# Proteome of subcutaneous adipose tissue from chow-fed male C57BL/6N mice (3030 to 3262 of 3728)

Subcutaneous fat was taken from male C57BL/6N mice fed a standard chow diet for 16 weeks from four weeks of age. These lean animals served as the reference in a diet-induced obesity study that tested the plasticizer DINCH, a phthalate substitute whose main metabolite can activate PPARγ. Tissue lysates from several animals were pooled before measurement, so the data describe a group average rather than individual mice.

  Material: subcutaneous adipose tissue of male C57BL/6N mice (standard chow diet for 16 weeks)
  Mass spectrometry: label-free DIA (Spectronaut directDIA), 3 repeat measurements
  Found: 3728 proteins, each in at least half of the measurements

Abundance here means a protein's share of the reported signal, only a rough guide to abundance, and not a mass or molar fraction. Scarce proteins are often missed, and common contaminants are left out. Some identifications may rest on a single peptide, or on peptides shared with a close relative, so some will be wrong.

| Symbol | Accession | Share (ppm) |
| --- | --- | --- |
| Fabp2 | P55050 | 10 |
| Cd47 | Q61735 | 10 |
| Nudcd2 | Q9CQ48 | 10 |
| P3h1 | Q3V1T4 | 10 |
| Ankrd17 | Q99NH0 | 10 |
| F11r | O88792 | 10 |
| Psmf1 | Q8BHL8 | 10 |
| Tiprl | Q8BH58 | 10 |
| Tnpo2 | Q99LG2 | 10 |
| Tktl2 | Q9D4D4 | 10 |
| Ddc | O88533 | 9.9 |
| Cog2 | Q921L5 | 9.9 |
| Cdk5 | P49615 | 9.9 |
| Mark2 | Q05512 | 9.9 |
| Micos10 | Q7TNS2 | 9.9 |
| Gstp2 | P46425 | 9.9 |
| Ash2l | Q91X20 | 9.9 |
| Mup1 | P11588 | 9.9 |
| Txnip | Q8BG60 | 9.8 |
| Sf3b6 | P59708 | 9.8 |
| Ubxn6 | Q99PL6 | 9.8 |
| Pros1 | Q08761 | 9.8 |
| Srprb | P47758 | 9.8 |
| Impact | O55091 | 9.8 |
| Irgq | Q8VIM9 | 9.8 |
| Ap1g1 | P22892 | 9.8 |
| Rbms2 | Q8VC70 | 9.8 |
| Plgrkt | Q9D3P8 | 9.7 |
| Mpdz | Q8VBX6 | 9.7 |
| Ctps2 | P70303 | 9.7 |
| Synpo | Q8CC35 | 9.7 |
| Cr1l | Q64735 | 9.7 |
| Trnt1 | Q8K1J6 | 9.7 |
| Lsg1 | Q3UM18 | 9.7 |
| Ccm2 | Q8K2Y9 | 9.7 |
| Lsm8 | Q6ZWM4 | 9.6 |
| Rbpms | Q9WVB0 | 9.6 |
| Habp2 | Q8K0D2 | 9.6 |
| Zc3hav1 | Q3UPF5 | 9.6 |
| Hykk | Q5U5V2 | 9.6 |
| Ncln | Q8VCM8 | 9.5 |
| Sec14l2 | Q99J08 | 9.5 |
| Eif2s2 | Q99L45 | 9.5 |
| Sdf2 | Q9DCT5 | 9.5 |
| Pik3r4 | Q8VD65 | 9.5 |
| Vps45 | P97390 | 9.5 |
| Tbc1d4 | Q8BYJ6 | 9.5 |
| Mrpl49 | Q9CQ40 | 9.5 |
| Ier3ip1 | Q9CR20 | 9.4 |
| Vwa1 | Q8R2Z5 | 9.4 |
| Eif4g2 | Q62448 | 9.4 |
| Pdia5 | Q921X9 | 9.4 |
| Mmp3 | P28862 | 9.4 |
| Glrx5 | Q80Y14 | 9.4 |
| Esam | Q925F2 | 9.4 |
| Cdkn1b | P46414 | 9.4 |
| Nsun2 | Q1HFZ0 | 9.4 |
| Tm9sf2 | P58021 | 9.4 |
| Eng | Q63961 | 9.3 |
| Rbm25 | B2RY56 | 9.3 |
| Stxbp2 | Q64324 | 9.3 |
| Fam91a1 | Q3UVG3 | 9.3 |
| Crot | Q9DC50 | 9.3 |
| Prkag1 | O54950 | 9.2 |
| Homer3 | Q99JP6 | 9.2 |
| Plod1 | Q9R0E2 | 9.2 |
| Nelfe | P19426 | 9.2 |
| Cpsf3 | Q9QXK7 | 9.2 |
| Ttc1 | Q91Z38 | 9.2 |
| Bax | Q07813 | 9.2 |
| Ndufa12 | Q7TMF3 | 9.2 |
| Fam162a | Q9D6U8 | 9.2 |
| Vwf | Q8CIZ8 | 9.2 |
| Robo4 | Q8C310 | 9.2 |
| Hddc2 | Q3SXD3 | 9.1 |
| Ppme1 | Q8BVQ5 | 9.1 |
| Trappc2 | Q9CQP2 | 9.1 |
| Mt1 | P02802 | 9.1 |
| Ptpn23 | Q6PB44 | 9.1 |
| Smtn | Q921U8 | 9.1 |
| Tex264 | E9Q137 | 9 |
| Rasa3 | Q60790 | 9 |
| Irf3 | P70671 | 9 |
| Irgm1 | Q60766 | 9 |
| Glipr2 | Q9CYL5 | 9 |
| Myo18a | Q9JMH9 | 9 |
| Spns1 | Q8R0G7 | 8.9 |
| Il1r2 | P27931 | 8.9 |
| Cdk5rap3 | Q99LM2 | 8.9 |
| Pip4k2a | O70172 | 8.9 |
| Wdr7 | Q920I9 | 8.9 |
| Syn2 | Q64332 | 8.8 |
| Cnn1 | Q08091 | 8.8 |
| Tcaf2 | Q921K8 | 8.8 |
| Dst | Q91ZU6 | 8.8 |
| Tpd52 | Q62393 | 8.8 |
| Hgh1 | Q8C3I8 | 8.8 |
| Aspscr1 | Q8VBT9 | 8.8 |
| Farsa | Q8C0C7 | 8.8 |
| Tmem33 | Q9CR67 | 8.8 |
| Vkorc1l1 | Q6TEK5 | 8.8 |
| Emc3 | Q99KI3 | 8.7 |
| Mndal | D0QMC3 | 8.7 |
| Tmlhe | Q91ZE0 | 8.7 |
| Fkbp7 | O54998 | 8.7 |
| Mttp | O08601 | 8.7 |
| Phf5a | P83870 | 8.7 |
| Elp1 | Q7TT37 | 8.7 |
| Ogfr | Q99PG2 | 8.7 |
| Usp8 | Q80U87 | 8.7 |
| Ctrb1 | Q9CR35 | 8.7 |
| Arrb1 | Q8BWG8 | 8.7 |
| Insr | P15208 | 8.6 |
| Thumpd1 | Q99J36 | 8.6 |
| Golga2 | Q921M4 | 8.6 |
| Lcn5 | A2AJB7 | 8.6 |
| Cyp4b1 | Q64462 | 8.6 |
| Igfbp6 | P47880 | 8.6 |
| Actr10 | Q9QZB7 | 8.6 |
| Cd81 | P35762 | 8.6 |
| Ngly1 | Q9JI78 | 8.6 |
| Ubac1 | Q8VDI7 | 8.6 |
| Ddx39a | Q8VDW0 | 8.6 |
| Hmgb2 | P30681 | 8.6 |
| Pbp2 | Q8VIN1 | 8.6 |
| Golga4 | Q91VW5 | 8.6 |
| Nup88 | Q8CEC0 | 8.5 |
| Thoc3 | Q8VE80 | 8.5 |
| Ccdc47 | Q9D024 | 8.5 |
| Mrpl39 | Q9JKF7 | 8.5 |
| Mrpl18 | Q9CQL5 | 8.5 |
| Tprg1l | Q9DBS2 | 8.5 |
| Fry | E9Q8I9 | 8.5 |
| Son | Q9QX47 | 8.5 |
| Gk | Q64516 | 8.5 |
| Pde2a | Q922S4 | 8.5 |
| Rae1 | Q8C570 | 8.4 |
| Dusp28 | Q8BTR5 | 8.4 |
| Ndufaf3 | Q9JKL4 | 8.4 |
| Nova1 | Q9JKN6 | 8.4 |
| Uba6 | Q8C7R4 | 8.4 |
| Nde1 | Q9CZA6 | 8.3 |
| Hm13 | Q9D8V0 | 8.3 |
| Alkbh3 | Q8K1E6 | 8.3 |
| Col6a6 | Q8C6K9 | 8.3 |
| Nadk2 | Q8C5H8 | 8.3 |
| Nup214 | Q80U93 | 8.3 |
| Timm9 | Q9WV98 | 8.3 |
| Gigyf2 | Q6Y7W8 | 8.3 |
| Cyp2d10 | P24456 | 8.2 |
| Scarb1 | Q61009 | 8.2 |
| Lrrfip1 | Q3UZ39 | 8.2 |
| Phax | Q9JJT9 | 8.2 |
| Optn | Q8K3K8 | 8.2 |
| Lancl2 | Q9JJK2 | 8.2 |
| Mup20 | Q5FW60 | 8.2 |
| Ptprz1 | B9EKR1 | 8.2 |
| Cul3 | Q9JLV5 | 8.2 |
| Mkrn2 | Q9ERV1 | 8.2 |
| Rhot2 | Q8JZN7 | 8.2 |
| Gak | Q99KY4 | 8.2 |
| Acp5 | Q05117 | 8.1 |
| Cbx5 | Q61686 | 8.1 |
| Arhgef17 | Q80U35 | 8.1 |
| Rad21 | Q61550 | 8.1 |
| Lrrn4cl | Q3TYX2 | 8.1 |
| Phospho1 | Q8R2H9 | 8.1 |
| P01636 | P01636 | 8.1 |
| Mfge8 | P21956 | 8.1 |
| U2surp | Q6NV83 | 8 |
| Sowahc | Q8C0J6 | 8 |
| Fam107b | Q3TGF2 | 8 |
| Trim3 | Q9R1R2 | 8 |
| Lgals12 | Q91VD1 | 8 |
| Casp7 | P97864 | 8 |
| Retreg3 | Q9CQV4 | 8 |
| Arhgap18 | Q8K0Q5 | 8 |
| Vma22 | Q8VE99 | 8 |
| Ap3d1 | O54774 | 7.9 |
| Wdr12 | Q9JJA4 | 7.9 |
| Hmox1 | P14901 | 7.9 |
| Tekt2 | Q922G7 | 7.9 |
| Acbd6 | Q9D061 | 7.9 |
| Pfdn1 | Q9CWM4 | 7.9 |
| Igkv9-120 | P01639 | 7.9 |
| Ddrgk1 | Q80WW9 | 7.9 |
| Frmd8 | Q3UFK8 | 7.8 |
| Plvap | Q91VC4 | 7.8 |
| Ggh | Q9Z0L8 | 7.8 |
| Ntrk2 | P15209 | 7.8 |
| Nos3 | P70313 | 7.8 |
| Dnajc2 | P54103 | 7.8 |
| Rab12 | P35283 | 7.8 |
| Ado | Q6PDY2 | 7.8 |
| Ppp1r21 | Q3TDD9 | 7.8 |
| Syap1 | Q9D5V6 | 7.8 |
| Crocc | Q8CJ40 | 7.8 |
| Mtrex | Q9CZU3 | 7.8 |
| Nckap1 | P28660 | 7.8 |
| Pomgnt2 | Q8BW41 | 7.8 |
| Amy1 | P00687 | 7.8 |
| Prpf6 | Q91YR7 | 7.8 |
| Rab32 | Q9CZE3 | 7.7 |
| Ppp6r1 | Q7TSI3 | 7.7 |
| Ppp4r1 | Q8K2V1 | 7.7 |
| Padi2 | Q08642 | 7.7 |
| Pkn2 | Q8BWW9 | 7.7 |
| Chchd1 | Q9CQA6 | 7.7 |
| Arfip1 | G5E8V9 | 7.7 |
| Ehbp1l1 | Q99MS7 | 7.7 |
| Syk | P48025 | 7.7 |
| Zdhhc5 | Q8VDZ4 | 7.7 |
| Ube2o | Q6ZPJ3 | 7.7 |
| Ppig | A2AR02 | 7.7 |
| Ceacam1 | P31809 | 7.7 |
| Prkab2 | Q6PAM0 | 7.6 |
| Gfm2 | Q8R2Q4 | 7.6 |
| Wdr5 | P61965 | 7.6 |
| Dpys | Q9EQF5 | 7.6 |
| Tmem245 | B1AZA5 | 7.6 |
| Mprip | P97434 | 7.6 |
| Cwc27 | Q3TKY6 | 7.6 |
| Hexim1 | Q8R409 | 7.6 |
| Bloc1s1 | O55102 | 7.6 |
| Folr2 | Q05685 | 7.6 |
| Dnajc10 | Q9DC23 | 7.6 |
| Pelo | Q80X73 | 7.6 |
| Fbxo6 | Q9QZN4 | 7.6 |
| Rgs10 | Q9CQE5 | 7.6 |
| Smu1 | Q3UKJ7 | 7.6 |
| Bdh1 | Q80XN0 | 7.6 |
| Mtch1 | Q791T5 | 7.6 |
| Cul4b | A2A432 | 7.5 |